Title: Caenorhabditis elegans T28D9.1 – Uncharacterized protein T28D9.1

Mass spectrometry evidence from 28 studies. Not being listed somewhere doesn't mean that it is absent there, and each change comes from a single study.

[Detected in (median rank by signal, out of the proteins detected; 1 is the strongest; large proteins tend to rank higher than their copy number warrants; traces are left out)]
embryo  #440 of 1900 (1 study)
whole organism  #680 of 3800 (7 studies, 130 to 1600)
whole body  #970 of 5100 (9 studies, middle half 650 to 1200)
whole animal  #820 of 3300 (4 studies, 10 to 1100)
L4 larva  #950 of 3800 (2 studies, 810 to 1100)
whole worm  #670 of 1400 (1 study)
adult worm  #970 of 2100 (1 study)
gonad  #1200 of 2500 (1 study)
larva  #1400 of 3300 (1 study)
dauer larva  #1400 of 3100 (1 study)
intestine  #1200 of 2100 (1 study)
young adult  #2700 of 5200 (2 studies, 2400 to 3100)

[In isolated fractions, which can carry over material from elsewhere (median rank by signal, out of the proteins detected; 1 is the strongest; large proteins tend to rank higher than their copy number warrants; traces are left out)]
whole-animal lysate, soluble fraction  #410 of 4000 (1 study)
L4 larva, mitochondria  #1500 of 5900 (1 study)

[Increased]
adult day 10 vs adult day 1, in single whole adult Caenorhabditis elegans worms: 3.6× (n=10)
adult day 10 vs adult day 5, in single whole adult Caenorhabditis elegans worms: 2.8× (n=10)
day 5 vs day 1 of adulthood, wild type, in whole adult C. elegans worms: 2.4× (n=4)
200 µg/mL silica nanoparticles vs water mock control, in whole 4-day-old adult Caenorhabditis elegans EG1285 unc-47p::GFP GABAergic reporter worms: 1.9× (n=6)

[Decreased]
rpn-6 RNAi vs empty vector RNAi, in whole day 5 adult Caenorhabditis elegans worms: 1.7× (n=3)

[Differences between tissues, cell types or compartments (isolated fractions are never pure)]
gonad vs intestine, tissue pooled from five worms, in Caenorhabditis elegans: 2× higher (n=4)